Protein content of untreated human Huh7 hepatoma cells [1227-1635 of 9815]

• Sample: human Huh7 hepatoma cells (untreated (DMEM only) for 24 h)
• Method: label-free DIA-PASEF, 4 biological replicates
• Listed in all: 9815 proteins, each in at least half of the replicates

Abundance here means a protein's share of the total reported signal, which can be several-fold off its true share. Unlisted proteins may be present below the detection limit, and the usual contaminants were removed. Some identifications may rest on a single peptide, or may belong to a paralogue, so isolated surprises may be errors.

| rank | gene | name | share (ppm) |
| --- | --- | --- | --- |
| 1227 | PPP2R2A | Serine/threonine-protein phosphatase 2A 55 kDa regulatory subunit B alpha isoform | 190 |
| 1228 | SERPINB1 | Leukocyte elastase inhibitor | 190 |
| 1229 | PSMD6 | 26S proteasome non-ATPase regulatory subunit 6 | 190 |
| 1230 | FARSA | Phenylalanine--tRNA ligase alpha subunit | 190 |
| 1231 | RPRD1B | Regulation of nuclear pre-mRNA domain-containing protein 1B | 190 |
| 1232 | CUL3 | Cullin-3 | 190 |
| 1233 | IPO9 | Importin-9 | 190 |
| 1234 | IDH3A | Isocitrate dehydrogenase [NAD] subunit alpha, mitochondrial | 190 |
| 1235 | AP1G1 | AP-1 complex subunit gamma-1 | 190 |
| 1236 | MAP1B | Microtubule-associated protein 1B | 190 |
| 1237 | SARS2 | Serine--tRNA ligase, mitochondrial | 190 |
| 1238 | ASPH | Aspartyl/asparaginyl beta-hydroxylase | 190 |
| 1239 | CAPN1 | Calpain-1 catalytic subunit | 190 |
| 1240 | DUT | Deoxyuridine 5'-triphosphate nucleotidohydrolase, mitochondrial | 190 |
| 1241 | HMGN1 | Non-histone chromosomal protein HMG-14 | 190 |
| 1242 | DERA | Deoxyribose-phosphate aldolase | 190 |
| 1243 | RPL7L1 | Ribosomal protein uL30-like | 190 |
| 1244 | SF3A2 | Splicing factor 3A subunit 2 | 190 |
| 1245 | SUCLG1 | Succinate--CoA ligase [ADP/GDP-forming] subunit alpha, mitochondrial | 190 |
| 1246 | SRSF6 | Serine/arginine-rich splicing factor 6 | 190 |
| 1247 | AP2A1 | AP-2 complex subunit alpha-1 | 190 |
| 1248 | MYCBP | c-Myc-binding protein | 190 |
| 1249 | PVR | Poliovirus receptor | 190 |
| 1250 | IDE | Insulin-degrading enzyme | 190 |
| 1251 | TPP2 | Tripeptidyl-peptidase 2 | 190 |
| 1252 | ORC3 | Origin recognition complex subunit 3 | 190 |
| 1253 | HBS1L | HBS1-like protein | 190 |
| 1254 | CKAP5 | Cytoskeleton-associated protein 5 | 190 |
| 1255 | SRI | Sorcin | 190 |
| 1256 | NUFIP2 | FMR1-interacting protein NUFIP2 | 190 |
| 1257 | NDUFA10 | NADH dehydrogenase [ubiquinone] 1 alpha subcomplex subunit 10, mitochondrial | 190 |
| 1258 | ACTR1A | Alpha-centractin | 190 |
| 1259 | AK1 | Adenylate kinase isoenzyme 1 | 190 |
| 1260 | ACACA | Acetyl-CoA carboxylase 1 | 190 |
| 1261 | ARMC6 | Armadillo repeat-containing protein 6 | 190 |
| 1262 | ASAH1 | Acid ceramidase | 190 |
| 1263 | UBFD1 | Ubiquitin domain-containing protein UBFD1 | 190 |
| 1264 | DYNC1I2 | Cytoplasmic dynein 1 intermediate chain 2 | 190 |
| 1265 | MRPL46 | Large ribosomal subunit protein mL46 | 190 |
| 1266 | SHPRH | E3 ubiquitin-protein ligase SHPRH | 190 |
| 1267 | ARHGAP1 | Rho GTPase-activating protein 1 | 190 |
| 1268 | MCFD2 | Multiple coagulation factor deficiency protein 2 | 190 |
| 1269 | PEG10 | Retrotransposon-derived protein PEG10 | 190 |
| 1270 | SART1 | U4/U6.U5 tri-snRNP-associated protein 1 | 190 |
| 1271 | GLDC | Glycine dehydrogenase (decarboxylating), mitochondrial | 180 |
| 1272 | GAR1 | H/ACA ribonucleoprotein complex subunit 1 | 180 |
| 1273 | PSAP | Prosaposin | 180 |
| 1274 | PMPCA | Mitochondrial-processing peptidase subunit alpha | 180 |
| 1275 | TRMT2A | tRNA (uracil-5-)-methyltransferase homolog A | 180 |
| 1276 | CPPED1 | Serine/threonine-protein phosphatase CPPED1 | 180 |
| 1277 | PFKL | ATP-dependent 6-phosphofructokinase, liver type | 180 |
| 1278 | CNN1 | Calponin-1 | 180 |
| 1279 | NUP35 | Nucleoporin NUP35 | 180 |
| 1280 | PLOD1 | Procollagen-lysine,2-oxoglutarate 5-dioxygenase 1 | 180 |
| 1281 | GSS | Glutathione synthetase | 180 |
| 1282 | ACBD3 | Golgi resident protein GCP60 | 180 |
| 1283 | COPS3 | COP9 signalosome complex subunit 3 | 180 |
| 1284 | TBCE | Tubulin-specific chaperone E | 180 |
| 1285 | RAB32 | Ras-related protein Rab-32 | 180 |
| 1286 | SKIC8 | Superkiller complex protein 8 | 180 |
| 1287 | GALNT1 | Polypeptide N-acetylgalactosaminyltransferase 1 | 180 |
| 1288 | ABLIM1 | Actin-binding LIM protein 1 | 180 |
| 1289 | PPP6R3 | Serine/threonine-protein phosphatase 6 regulatory subunit 3 | 180 |
| 1290 | CAB39 | Calcium-binding protein 39 | 180 |
| 1291 | PLBD1 | Phospholipase B-like 1 | 180 |
| 1292 | ECHDC1 | Ethylmalonyl-CoA decarboxylase | 180 |
| 1293 | CHCHD3 | MICOS complex subunit MIC19 | 180 |
| 1294 | NDUFAB1 | Acyl carrier protein, mitochondrial | 180 |
| 1295 | POLDIP2 | Polymerase delta-interacting protein 2 | 180 |
| 1296 | PCNP | PEST proteolytic signal-containing nuclear protein | 180 |
| 1297 | NCLN | BOS complex subunit NCLN | 180 |
| 1298 | HECTD1 | E3 ubiquitin-protein ligase HECTD1 | 180 |
| 1299 | NUCB1 | Nucleobindin-1 | 180 |
| 1300 | PPP4C | Serine/threonine-protein phosphatase 4 catalytic subunit | 180 |
| 1301 | DDX23 | Probable ATP-dependent RNA helicase DDX23 | 180 |
| 1302 | H1-4 | Histone H1.4 | 180 |
| 1303 | CRK | Adapter molecule crk | 180 |
| 1304 | GNB1 | Guanine nucleotide-binding protein G(I)/G(S)/G(T) subunit beta-1 | 180 |
| 1305 | ACTL6A | Actin-like protein 6A | 180 |
| 1306 | IARS2 | Isoleucine--tRNA ligase, mitochondrial | 180 |
| 1307 | PFDN4 | Prefoldin subunit 4 | 180 |
| 1308 | MTREX | Exosome RNA helicase MTR4 | 180 |
| 1309 | SH3KBP1 | SH3 domain-containing kinase-binding protein 1 | 180 |
| 1310 | ALDH16A1 | Aldehyde dehydrogenase family 16 member A1 | 180 |
| 1311 | APRT | Adenine phosphoribosyltransferase | 180 |
| 1312 | FXR1 | RNA-binding protein FXR1 | 180 |
| 1313 | LTA4H | Leukotriene A-4 hydrolase | 180 |
| 1314 | FTSJ3 | pre-rRNA 2'-O-ribose RNA methyltransferase FTSJ3 | 180 |
| 1315 | SNRPC | U1 small nuclear ribonucleoprotein C | 180 |
| 1316 | HSPA2 | Heat shock-related 70 kDa protein 2 | 180 |
| 1317 | TOPBP1 | DNA topoisomerase 2-binding protein 1 | 180 |
| 1318 | HEATR3 | HEAT repeat-containing protein 3 | 180 |
| 1319 | SCD | Stearoyl-CoA desaturase | 180 |
| 1320 | PSMB3 | Proteasome subunit beta type-3 | 180 |
| 1321 | SNX9 | Sorting nexin-9 | 180 |
| 1322 | CROCC | Rootletin | 180 |
| 1323 | RAC1 | Ras-related C3 botulinum toxin substrate 1 | 180 |
| 1324 | AK3 | GTP:AMP phosphotransferase AK3, mitochondrial | 180 |
| 1325 | USO1 | General vesicular transport factor p115 | 180 |
| 1326 | IRGQ | Immunity-related GTPase family Q protein | 180 |
| 1327 | RPF2 | Ribosome production factor 2 homolog | 170 |
| 1328 | GNL1 | Guanine nucleotide-binding protein-like 1 | 170 |
| 1329 | DFFA | DNA fragmentation factor subunit alpha | 170 |
| 1330 | KIF23 | Kinesin-like protein KIF23 | 170 |
| 1331 | PSIP1 | PC4 and SFRS1-interacting protein | 170 |
| 1332 | ADISSP | Adipose-secreted signaling protein | 170 |
| 1333 | EPS15L1 | Epidermal growth factor receptor substrate 15-like 1 | 170 |
| 1334 | SDHA | Succinate dehydrogenase [ubiquinone] flavoprotein subunit, mitochondrial | 170 |
| 1335 | MRPS27 | Small ribosomal subunit protein mS27 | 170 |
| 1336 | MMAB | Corrinoid adenosyltransferase MMAB | 170 |
| 1337 | ATG14 | Beclin 1-associated autophagy-related key regulator | 170 |
| 1338 | CTNNB1 | Catenin beta-1 | 170 |
| 1339 | UBE2C | Ubiquitin-conjugating enzyme E2 C | 170 |
| 1340 | LRP1 | Prolow-density lipoprotein receptor-related protein 1 | 170 |
| 1341 | KRAS | GTPase KRas | 170 |
| 1342 | DIS3 | Exosome complex exonuclease RRP44 | 170 |
| 1343 | PPP6R2 | Serine/threonine-protein phosphatase 6 regulatory subunit 2 | 170 |
| 1344 | MT-CO2 | Cytochrome c oxidase subunit 2 | 170 |
| 1345 | VAPB | Vesicle-associated membrane protein-associated protein B/C | 170 |
| 1346 | CCDC47 | PAT complex subunit CCDC47 | 170 |
| 1347 | SCAMP3 | Secretory carrier-associated membrane protein 3 | 170 |
| 1348 | RRP9 | U3 small nucleolar RNA-interacting protein 2 | 170 |
| 1349 | PAWR | PRKC apoptosis WT1 regulator protein | 170 |
| 1350 | PUM1 | Pumilio homolog 1 | 170 |
| 1351 | CDC5L | Cell division cycle 5-like protein | 170 |
| 1352 | NUP107 | Nuclear pore complex protein Nup107 | 170 |
| 1353 | PLBD2 | Putative phospholipase B-like 2 | 170 |
| 1354 | MSI2 | RNA-binding protein Musashi homolog 2 | 170 |
| 1355 | LDLR | Low-density lipoprotein receptor | 170 |
| 1356 | COG5 | Conserved oligomeric Golgi complex subunit 5 | 170 |
| 1357 | ADD3 | Gamma-adducin | 170 |
| 1358 | TMTC3 | Protein O-mannosyl-transferase TMTC3 | 170 |
| 1359 | RSU1 | Ras suppressor protein 1 | 170 |
| 1360 | HNF4A | Hepatocyte nuclear factor 4-alpha | 170 |
| 1361 | SF1 | Splicing factor 1 | 170 |
| 1362 | LAMTOR1 | Ragulator complex protein LAMTOR1 | 170 |
| 1363 | TM9SF3 | Transmembrane 9 superfamily member 3 | 170 |
| 1364 | MKI67 | Proliferation marker protein Ki-67 | 170 |
| 1365 | TMED4 | Transmembrane emp24 domain-containing protein 4 | 170 |
| 1366 | PHLDB2 | Pleckstrin homology-like domain family B member 2 | 170 |
| 1367 | PBK | Lymphokine-activated killer T-cell-originated protein kinase | 170 |
| 1368 | BTF3 | Transcription factor BTF3 | 170 |
| 1369 | CAT | Catalase | 170 |
| 1370 | PPP1R12A | Protein phosphatase 1 regulatory subunit 12A | 170 |
| 1371 | CUL1 | Cullin-1 | 170 |
| 1372 | GDI1 | Rab GDP dissociation inhibitor alpha | 170 |
| 1373 | TKFC | Triokinase/FMN cyclase | 170 |
| 1374 | YME1L1 | ATP-dependent zinc metalloprotease YME1L1 | 170 |
| 1375 | BZW1 | eIF5-mimic protein 2 | 170 |
| 1376 | WDR12 | Ribosome biogenesis protein WDR12 | 170 |
| 1377 | EPS8L2 | Epidermal growth factor receptor kinase substrate 8-like protein 2 | 170 |
| 1378 | ADD1 | Alpha-adducin | 170 |
| 1379 | NHP2 | H/ACA ribonucleoprotein complex subunit 2 | 170 |
| 1380 | GARS1 | Glycine--tRNA ligase | 170 |
| 1381 | UBE2S | Ubiquitin-conjugating enzyme E2 S | 170 |
| 1382 | MRPL11 | Large ribosomal subunit protein uL11m | 170 |
| 1383 | CTAGE1 | cTAGE family member 2 | 170 |
| 1384 | ELOB | Elongin-B | 170 |
| 1385 | GOLGA7 | Golgin subfamily A member 7 | 170 |
| 1386 | GLRX5 | Glutaredoxin-related protein 5, mitochondrial | 170 |
| 1387 | TNPO3 | Transportin-3 | 170 |
| 1388 | STX7 | Syntaxin-7 | 170 |
| 1389 | PNN | Pinin | 170 |
| 1390 | PGRMC2 | Membrane-associated progesterone receptor component 2 | 170 |
| 1391 | GFM1 | Elongation factor G, mitochondrial | 170 |
| 1392 | CCDC86 | Coiled-coil domain-containing protein 86 | 170 |
| 1393 | MAK16 | Protein MAK16 homolog | 170 |
| 1394 | PPP5C | Serine/threonine-protein phosphatase 5 | 170 |
| 1395 | RAB11B | Ras-related protein Rab-11B | 170 |
| 1396 | CYB5A | Cytochrome b5 | 170 |
| 1397 | ACO1 | Cytoplasmic aconitate hydratase | 170 |
| 1398 | ARPC3 | Actin-related protein 2/3 complex subunit 3 | 170 |
| 1399 | CERS2 | Ceramide synthase 2 | 170 |
| 1400 | UBTF | Nucleolar transcription factor 1 | 170 |
| 1401 | UBE2V2 | Ubiquitin-conjugating enzyme E2 variant 2 | 170 |
| 1402 | TMSB4X | Thymosin beta-4 | 160 |
| 1403 | UBE2G1 | Ubiquitin-conjugating enzyme E2 G1 | 160 |
| 1404 | CPSF2 | Cleavage and polyadenylation specificity factor subunit 2 | 160 |
| 1405 | ACTR1B | Beta-centractin | 160 |
| 1406 | PPP2CA | Serine/threonine-protein phosphatase 2A catalytic subunit alpha isoform | 160 |
| 1407 | BAG3 | BAG family molecular chaperone regulator 3 | 160 |
| 1408 | DDX41 | Probable ATP-dependent RNA helicase DDX41 | 160 |
| 1409 | VTI1A | Vesicle transport through interaction with t-SNAREs homolog 1A | 160 |
| 1410 | SAFB2 | Scaffold attachment factor B2 | 160 |
| 1411 | DDRGK1 | DDRGK domain-containing protein 1 | 160 |
| 1412 | TGOLN2 | Trans-Golgi network integral membrane protein 2 | 160 |
| 1413 | TCEA1 | Transcription elongation factor A protein 1 | 160 |
| 1414 | RCN1 | Reticulocalbin-1 | 160 |
| 1415 | SDE2 | Splicing regulator SDE2 | 160 |
| 1416 | POLR2C | DNA-directed RNA polymerase II subunit RPB3 | 160 |
| 1417 | RPL13A | Large ribosomal subunit protein uL13 | 160 |
| 1418 | VASP | Vasodilator-stimulated phosphoprotein | 160 |
| 1419 | XPO7 | Exportin-7 | 160 |
| 1420 | WDR43 | WD repeat-containing protein 43 | 160 |
| 1421 | SNX1 | Sorting nexin-1 | 160 |
| 1422 | BTF3L4 | Transcription factor BTF3 homolog 4 | 160 |
| 1423 | SNRPF | Small nuclear ribonucleoprotein F | 160 |
| 1424 | GRB2 | Growth factor receptor-bound protein 2 | 160 |
| 1425 | TBC1D15 | TBC1 domain family member 15 | 160 |
| 1426 | ATP5MK | ATP synthase F(0) complex subunit k, mitochondrial | 160 |
| 1427 | PAH | Phenylalanine-4-hydroxylase | 160 |
| 1428 | RAB8B | Ras-related protein Rab-8B | 160 |
| 1429 | TDP2 | Tyrosyl-DNA phosphodiesterase 2 | 160 |
| 1430 | KLC1 | Kinesin light chain 1 | 160 |
| 1431 | PLD3 | 5'-3' exonuclease PLD3 | 160 |
| 1432 | GALK1 | Galactokinase | 160 |
| 1433 | LSS | Lanosterol synthase | 160 |
| 1434 | CNP | 2',3'-cyclic-nucleotide 3'-phosphodiesterase | 160 |
| 1435 | RPAP3 | RNA polymerase II-associated protein 3 | 160 |
| 1436 | SAP18 | Histone deacetylase complex subunit SAP18 | 160 |
| 1437 | LSM8 | U6 snRNA-associated Sm-like protein LSm8 | 160 |
| 1438 | SAR1A | Small COPII coat GTPase SAR1A | 160 |
| 1439 | EIF5 | Eukaryotic translation initiation factor 5 | 160 |
| 1440 | MYDGF | Myeloid-derived growth factor | 160 |
| 1441 | NOSIP | Nitric oxide synthase-interacting protein | 160 |
| 1442 | GAA | Lysosomal alpha-glucosidase | 160 |
| 1443 | MRPS9 | Small ribosomal subunit protein uS9m | 160 |
| 1444 | SEC23IP | SEC23-interacting protein | 160 |
| 1445 | GADD45GIP1 | Large ribosomal subunit protein mL64 | 160 |
| 1446 | NAA15 | N-alpha-acetyltransferase 15, NatA auxiliary subunit | 160 |
| 1447 | GMDS | GDP-mannose 4,6 dehydratase | 160 |
| 1448 | ACOX1 | Peroxisomal acyl-coenzyme A oxidase 1 | 160 |
| 1449 | BRK1 | Protein BRICK1 | 160 |
| 1450 | BOLA2 | BolA-like protein 2 | 160 |
| 1451 | CIAPIN1 | Anamorsin | 160 |
| 1452 | NDUFA8 | NADH dehydrogenase [ubiquinone] 1 alpha subcomplex subunit 8 | 160 |
| 1453 | NECTIN2 | Nectin-2 | 160 |
| 1454 | DAP | Death-associated protein 1 | 160 |
| 1455 | VAV2 | Guanine nucleotide exchange factor VAV2 | 160 |
| 1456 | BACC1 | BPTF-associated chromatin complex component 1 | 160 |
| 1457 | GMPS | GMP synthase [glutamine-hydrolyzing] | 160 |
| 1458 | NDUFV1 | NADH dehydrogenase [ubiquinone] flavoprotein 1, mitochondrial | 160 |
| 1459 | AIMP2 | Aminoacyl tRNA synthase complex-interacting multifunctional protein 2 | 160 |
| 1460 | PDE3A | cGMP-inhibited 3',5'-cyclic phosphodiesterase 3A | 160 |
| 1461 | ENY2 | Transcription and mRNA export factor ENY2 | 160 |
| 1462 | DNAJC9 | DnaJ homolog subfamily C member 9 | 160 |
| 1463 | TOP1 | DNA topoisomerase 1 | 160 |
| 1464 | SEPHS1 | Selenide, water dikinase 1 | 160 |
| 1465 | UBXN1 | UBX domain-containing protein 1 | 160 |
| 1466 | IWS1 | Protein IWS1 homolog | 160 |
| 1467 | AAMP | Angio-associated migratory cell protein | 160 |
| 1468 | CTPS2 | CTP synthase 2 | 160 |
| 1469 | ESD | S-formylglutathione hydrolase | 160 |
| 1470 | SMC4 | Structural maintenance of chromosomes protein 4 | 160 |
| 1471 | GRSF1 | G-rich sequence factor 1 | 160 |
| 1472 | PPT1 | Palmitoyl-protein thioesterase 1 | 160 |
| 1473 | HPRT1 | Hypoxanthine-guanine phosphoribosyltransferase | 160 |
| 1474 | UNC45A | Protein unc-45 homolog A | 160 |
| 1475 | LRBA | Lipopolysaccharide-responsive and beige-like anchor protein | 160 |
| 1476 | TRIP12 | E3 ubiquitin-protein ligase TRIP12 | 160 |
| 1477 | SMS | Spermine synthase | 160 |
| 1478 | NIBAN2 | Protein Niban 2 | 160 |
| 1479 | SLC20A2 | Sodium-dependent phosphate transporter 2 | 160 |
| 1480 | GMFB | Glia maturation factor beta | 160 |
| 1481 | ECPAS | Proteasome adapter and scaffold protein ECM29 | 160 |
| 1482 | BIN1 | Myc box-dependent-interacting protein 1 | 160 |
| 1483 | NRDC | Nardilysin | 160 |
| 1484 | FAM98B | Protein FAM98B | 160 |
| 1485 | EXPH5 | Exophilin-5 | 160 |
| 1486 | GCLM | Glutamate--cysteine ligase regulatory subunit | 160 |
| 1487 | NDUFS4 | NADH dehydrogenase [ubiquinone] iron-sulfur protein 4, mitochondrial | 160 |
| 1488 | TWF1 | Twinfilin-1 | 160 |
| 1489 | GPC3 | Glypican-3 | 160 |
| 1490 | CHKA | Choline kinase alpha | 160 |
| 1491 | EEA1 | Early endosome antigen 1 | 160 |
| 1492 | B4GAT1 | Beta-1,4-glucuronyltransferase 1 | 160 |
| 1493 | RALA | Ras-related protein Ral-A | 160 |
| 1494 | GNG12 | Guanine nucleotide-binding protein G(I)/G(S)/G(O) subunit gamma-12 | 150 |
| 1495 | TMEM256 | Transmembrane protein 256 | 150 |
| 1496 | PRPF4 | U4/U6 small nuclear ribonucleoprotein Prp4 | 150 |
| 1497 | ABCE1 | ATP-binding cassette sub-family E member 1 | 150 |
| 1498 | SLBP | Histone RNA hairpin-binding protein | 150 |
| 1499 | WBP11 | WW domain-binding protein 11 | 150 |
| 1500 | DIP2B | Disco-interacting protein 2 homolog B | 150 |
| 1501 | RRM1 | Ribonucleoside-diphosphate reductase large subunit | 150 |
| 1502 | NDUFS2 | NADH dehydrogenase [ubiquinone] iron-sulfur protein 2, mitochondrial | 150 |
| 1503 | RTN3 | Reticulon-3 | 150 |
| 1504 | GMPPB | Mannose-1-phosphate guanylyltransferase catalytic subunit beta | 150 |
| 1505 | RNPEP | Aminopeptidase B | 150 |
| 1506 | NPM3 | Nucleoplasmin-3 | 150 |
| 1507 | PLOD2 | Procollagen-lysine,2-oxoglutarate 5-dioxygenase 2 | 150 |
| 1508 | AP2M1 | AP-2 complex subunit mu | 150 |
| 1509 | HSPA4L | Heat shock 70 kDa protein 4L | 150 |
| 1510 | EIF3J | Eukaryotic translation initiation factor 3 subunit J | 150 |
| 1511 | SF3B5 | Splicing factor 3B subunit 5 | 150 |
| 1512 | TOP2B | DNA topoisomerase 2-beta | 150 |
| 1513 | TSR1 | Pre-rRNA-processing protein TSR1 homolog | 150 |
| 1514 | SRP72 | Signal recognition particle subunit SRP72 | 150 |
| 1515 | LIG4 | DNA ligase 4 | 150 |
| 1516 | IGF2BP3 | Insulin-like growth factor 2 mRNA-binding protein 3 | 150 |
| 1517 | TM4SF1 | Transmembrane 4 L6 family member 1 | 150 |
| 1518 | OGFOD1 | Prolyl 3-hydroxylase OGFOD1 | 150 |
| 1519 | PLAA | Phospholipase A-2-activating protein | 150 |
| 1520 | SETD7 | Histone-lysine N-methyltransferase SETD7 | 150 |
| 1521 | ASGR2 | Asialoglycoprotein receptor 2 | 150 |
| 1522 | UFD1 | Ubiquitin recognition factor in ER-associated degradation protein 1 | 150 |
| 1523 | GSDMD | Gasdermin-D | 150 |
| 1524 | GJA1 | Gap junction alpha-1 protein | 150 |
| 1525 | EIF4E2 | Eukaryotic translation initiation factor 4E type 2 | 150 |
| 1526 | ATXN10 | Ataxin-10 | 150 |
| 1527 | PGAM5 | Serine/threonine-protein phosphatase PGAM5, mitochondrial | 150 |
| 1528 | DPY30 | Protein dpy-30 homolog | 150 |
| 1529 | GSPT2 | Eukaryotic peptide chain release factor GTP-binding subunit ERF3B | 150 |
| 1530 | PSMD12 | 26S proteasome non-ATPase regulatory subunit 12 | 150 |
| 1531 | GGCT | Gamma-glutamylcyclotransferase | 150 |
| 1532 | PPP1R7 | Protein phosphatase 1 regulatory subunit 7 | 150 |
| 1533 | ITGA5 | Integrin alpha-5 | 150 |
| 1534 | NCAPD2 | Condensin complex subunit 1 | 150 |
| 1535 | NIT2 | Omega-amidase NIT2 | 150 |
| 1536 | TSFM | Elongation factor Ts, mitochondrial | 150 |
| 1537 | CYFIP1 | Cytoplasmic FMR1-interacting protein 1 | 150 |
| 1538 | TTC1 | Tetratricopeptide repeat protein 1 | 150 |
| 1539 | RIF1 | Telomere-associated protein RIF1 | 150 |
| 1540 | MRI1 | Methylthioribose-1-phosphate isomerase | 150 |
| 1541 | G3BP2 | Ras GTPase-activating protein-binding protein 2 | 150 |
| 1542 | RAB3GAP2 | Rab3 GTPase-activating protein non-catalytic subunit | 150 |
| 1543 | PPP1CC | Serine/threonine-protein phosphatase PP1-gamma catalytic subunit | 150 |
| 1544 | ABHD17A | Alpha/beta hydrolase domain-containing protein 17A | 150 |
| 1545 | H1-2 | Histone H1.2 | 150 |
| 1546 | POLR2H | DNA-directed RNA polymerases I, II, and III subunit RPABC3 | 150 |
| 1547 | MRPS7 | Small ribosomal subunit protein uS7m | 150 |
| 1548 | ISG15 | Ubiquitin-like protein ISG15 | 150 |
| 1549 | MRPL24 | Large ribosomal subunit protein uL24m | 150 |
| 1550 | NCEH1 | Neutral cholesterol ester hydrolase 1 | 150 |
| 1551 | DYNC1LI2 | Cytoplasmic dynein 1 light intermediate chain 2 | 150 |
| 1552 | NUP98 | Nuclear pore complex protein Nup98-Nup96 | 150 |
| 1553 | GMPPA | Mannose-1-phosphate guanylyltransferase regulatory subunit alpha | 150 |
| 1554 | EMC7 | Endoplasmic reticulum membrane protein complex subunit 7 | 150 |
| 1555 | IMPDH1 | Inosine-5'-monophosphate dehydrogenase 1 | 150 |
| 1556 | CBR1 | Carbonyl reductase [NADPH] 1 | 150 |
| 1557 | NELFCD | Negative elongation factor C/D | 150 |
| 1558 | TACC1 | Transforming acidic coiled-coil-containing protein 1 | 150 |
| 1559 | MEN1 | Menin | 150 |
| 1560 | DUSP9 | Dual specificity protein phosphatase 9 | 150 |
| 1561 | PTPN11 | Tyrosine-protein phosphatase non-receptor type 11 | 150 |
| 1562 | SCAMP2 | Secretory carrier-associated membrane protein 2 | 150 |
| 1563 | PDE12 | 2',5'-phosphodiesterase 12 | 150 |
| 1564 | SCRN1 | Secernin-1 | 150 |
| 1565 | ABCB1 | ATP-dependent translocase ABCB1 | 150 |
| 1566 | SUPT5H | Transcription elongation factor SPT5 | 150 |
| 1567 | FLAD1 | FAD synthase | 140 |
| 1568 | CAD | Multifunctional protein CAD | 140 |
| 1569 | UQCRFS1 | Cytochrome b-c1 complex subunit Rieske, mitochondrial | 140 |
| 1570 | TUBB4A | Tubulin beta-4A chain | 140 |
| 1571 | PDS5B | Sister chromatid cohesion protein PDS5 homolog B | 140 |
| 1572 | PFN2 | Profilin-2 | 140 |
| 1573 | HACD3 | Very-long-chain (3R)-3-hydroxyacyl-CoA dehydratase 3 | 140 |
| 1574 | SMIM20 | Small integral membrane protein 20 | 140 |
| 1575 | NDUFAF2 | NADH dehydrogenase [ubiquinone] 1 alpha subcomplex assembly factor 2 | 140 |
| 1576 | NUP54 | Nucleoporin p54 | 140 |
| 1577 | PSMB4 | Proteasome subunit beta type-4 | 140 |
| 1578 | PIN4 | Peptidyl-prolyl cis-trans isomerase NIMA-interacting 4 | 140 |
| 1579 | FIP1L1 | Pre-mRNA 3'-end-processing factor FIP1 | 140 |
| 1580 | CHLSN | Protein cholesin | 140 |
| 1581 | CCDC50 | Coiled-coil domain-containing protein 50 | 140 |
| 1582 | DNM2 | Dynamin-2 | 140 |
| 1583 | SERPINB6 | Serpin B6 | 140 |
| 1584 | BLTP2 | Bridge-like lipid transfer protein family member 2 | 140 |
| 1585 | CLPX | ATP-dependent clpX-like chaperone, mitochondrial | 140 |
| 1586 | SNX3 | Sorting nexin-3 | 140 |
| 1587 | LCP1 | Plastin-2 | 140 |
| 1588 | HMGN2 | Non-histone chromosomal protein HMG-17 | 140 |
| 1589 | DIABLO | Diablo IAP-binding mitochondrial protein | 140 |
| 1590 | FAM162A | Protein FAM162A | 140 |
| 1591 | ERCC2 | General transcription and DNA repair factor IIH helicase subunit XPD | 140 |
| 1592 | UQCC2 | Ubiquinol-cytochrome c reductase complex assembly factor 2 | 140 |
| 1593 | TRMT10C | tRNA methyltransferase 10 homolog C | 140 |
| 1594 | ATP5ME | ATP synthase F(0) complex subunit e, mitochondrial | 140 |
| 1595 | PAFAH1B3 | Platelet-activating factor acetylhydrolase IB subunit alpha1 | 140 |
| 1596 | OGDH | 2-oxoglutarate dehydrogenase complex component E1 | 140 |
| 1597 | USP7 | Ubiquitin carboxyl-terminal hydrolase 7 | 140 |
| 1598 | PLPBP | Pyridoxal phosphate homeostasis protein | 140 |
| 1599 | CLNS1A | Methylosome subunit pICln | 140 |
| 1600 | CHP1 | Calcineurin B homologous protein 1 | 140 |
| 1601 | CAMK2D | Calcium/calmodulin-dependent protein kinase type II subunit delta | 140 |
| 1602 | IRF2BPL | Probable E3 ubiquitin-protein ligase IRF2BPL | 140 |
| 1603 | MIA3 | Transport and Golgi organization protein 1 homolog | 140 |
| 1604 | NDUFA12 | NADH dehydrogenase [ubiquinone] 1 alpha subcomplex subunit 12 | 140 |
| 1605 | PTRHD1 | Putative peptidyl-tRNA hydrolase PTRHD1 | 140 |
| 1606 | C4A | Complement C4-A | 140 |
| 1607 | COMMD3 | COMM domain-containing protein 3 | 140 |
| 1608 | BAZ1B | Tyrosine-protein kinase BAZ1B | 140 |
| 1609 | UTP3 | Something about silencing protein 10 | 140 |
| 1610 | RAE1 | mRNA export factor RAE1 | 140 |
| 1611 | GYS1 | Glycogen [starch] synthase, muscle | 140 |
| 1612 | PPP3CA | Protein phosphatase 3 catalytic subunit alpha | 140 |
| 1613 | NUP43 | Nucleoporin Nup43 | 140 |
| 1614 | BRD4 | Bromodomain-containing protein 4 | 140 |
| 1615 | RPL35A | Large ribosomal subunit protein eL33 | 140 |
| 1616 | ARFGAP1 | ADP-ribosylation factor GTPase-activating protein 1 | 140 |
| 1617 | ACOT13 | Acyl-coenzyme A thioesterase 13 | 140 |
| 1618 | SIK2 | Serine/threonine-protein kinase SIK2 | 140 |
| 1619 | PPP4R4 | Serine/threonine-protein phosphatase 4 regulatory subunit 4 | 140 |
| 1620 | XRCC1 | DNA repair protein XRCC1 | 140 |
| 1621 | GATAD2A | Transcriptional repressor p66-alpha | 140 |
| 1622 | EHHADH | Peroxisomal bifunctional enzyme | 140 |
| 1623 | JUP | Junction plakoglobin | 140 |
| 1624 | AP3S1 | AP-3 complex subunit sigma-1 | 140 |
| 1625 | ECE1 | Endothelin-converting enzyme 1 | 140 |
| 1626 | SNW1 | SNW domain-containing protein 1 | 140 |
| 1627 | NPLOC4 | Nuclear protein localization protein 4 homolog | 140 |
| 1628 | XPOT | Exportin-T | 140 |
| 1629 | GRM4 | Metabotropic glutamate receptor 4 | 140 |
| 1630 | ALDOC | Fructose-bisphosphate aldolase C | 140 |
| 1631 | CRNKL1 | Crooked neck-like protein 1 | 140 |
| 1632 | ILK | Scaffold protein ILK | 140 |
| 1633 | TRAPPC3 | Trafficking protein particle complex subunit 3 | 140 |
| 1634 | BAIAP2 | BAR/IMD domain-containing adapter protein 2 | 140 |
| 1635 | MYO1E | Unconventional myosin-Ie | 140 |